# PE P-18:1_16:0

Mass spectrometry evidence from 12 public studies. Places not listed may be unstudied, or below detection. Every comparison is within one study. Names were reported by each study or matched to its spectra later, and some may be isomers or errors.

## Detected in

- blood plasma (Homo sapiens) — 3 studies
- whole body (Haemonchus contortus) — 1 study
- U2OS cells (Homo sapiens) — 1 study
- MCF-7 cells (Homo sapiens) — 1 study
- T-47D cells (Homo sapiens) — 1 study
- A549 cells (Homo sapiens) — 1 study
- temporal cortex (Brodmann area 38) (Homo sapiens) — 1 study
- bone marrow-derived macrophages (Mus musculus) — 1 study
- liver (Mus musculus) — 1 study
- embryonic fibroblasts (Mus musculus) — 1 study
- cerebrum (Mus musculus) — 1 study
- spleen (Myotis lucifugus) — 1 study
- spleen (Myotis lucifugus with Pseudogymnoascus destructans) — 1 study

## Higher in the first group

- TLR2 ligand (48 h) vs untreated, in bone marrow-derived macrophages from male C57BL/6J mice: 1.7-fold (n=4)
- TLR9 ligand (48 h) vs untreated, in bone marrow-derived macrophages from male C57BL/6J mice: 2-fold (n=4)
- TLR2 ligand (48 h) vs untreated, in bone marrow-derived macrophages differentiated in culture from C57BL/6J mice: 1.9-fold (n=4)
- TLR7 ligand (48 h) vs untreated, in bone marrow-derived macrophages differentiated in culture from C57BL/6J mice: 1.5-fold (n=4)
- TLR9 ligand (48 h) vs untreated, in bone marrow-derived macrophages differentiated in culture from C57BL/6J mice: 1.9-fold (n=4)
- chronic 10% CCl4 vs olive oil control, in liver of adult male mice: 2.3-fold (n=6)
- giredestrant plus palbociclib (7 days) vs DMSO, in human MCF-7 breast cancer cells: 2.1-fold (n=4)

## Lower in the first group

- TLR3 ligand (48 h) vs untreated, in bone marrow-derived macrophages from male C57BL/6J mice: 2.7-fold (n=4)
- TLR4 ligand (48 h) vs untreated, in bone marrow-derived macrophages from male C57BL/6J mice: 2.9-fold (n=4)
- TLR3 ligand (48 h) vs no ligand, both preloaded with acetylated LDL, in bone marrow-derived macrophages from male C57BL/6J mice: 2.6-fold (n=4)
- TLR4 ligand (48 h) vs no ligand, both preloaded with acetylated LDL, in bone marrow-derived macrophages from male C57BL/6J mice: 4-fold (n=4)
- TLR3 ligand (48 h) vs untreated, in bone marrow-derived macrophages differentiated in culture from C57BL/6J mice: 2.3-fold (n=4)
- TLR3 ligand (48 h) vs untreated, wild type, in bone marrow-derived macrophages from C57BL/6J mice: 3.3-fold (n=3)
- TLR4 ligand (48 h) vs untreated, wild type, in bone marrow-derived macrophages from C57BL/6J mice: 2.4-fold (n=4)
- TLR3 ligand (48 h) vs untreated, TRIF knockout, in bone marrow-derived macrophages from C57BL/6J mice: 2.1-fold (n=4)
- TLR3 ligand (48 h) vs untreated, in bone marrow-derived macrophages from C57BL/6J mice: 2.9-fold (n=4)
- TLR4 ligand (48 h) vs untreated, in bone marrow-derived macrophages from C57BL/6J mice: 2.2-fold (n=4)
- TLR4 ligand (48 h) vs untreated, in MyD88 knockout, in bone marrow-derived macrophages from C57BL/6J mice: 2.2-fold (n=4)
- interferon-beta vs untreated, in bone marrow-derived macrophages from C57BL/6J mice, wild-type: 2.7-fold (n=4)
- TLR3 ligand vs untreated, in bone marrow-derived macrophages from C57BL/6J mice, wild-type: 3.4-fold (n=4)
- TLR4 ligand vs untreated, in bone marrow-derived macrophages from C57BL/6J mice, wild-type: 2-fold (n=4)
- TLR4 ligand plus interferon-gamma vs untreated, in bone marrow-derived macrophages from C57BL/6J mice, wild-type: 3.5-fold (n=4)
- TLR4 ligand plus interferon-gamma vs untreated, in IFNAR knockout cells, in bone marrow-derived macrophages from C57BL/6J mice, IFNAR knockout: 3.9-fold (n=4)
- giredestrant plus palbociclib (7 days) vs DMSO, in human T-47D breast cancer cells: 1.6-fold (n=4)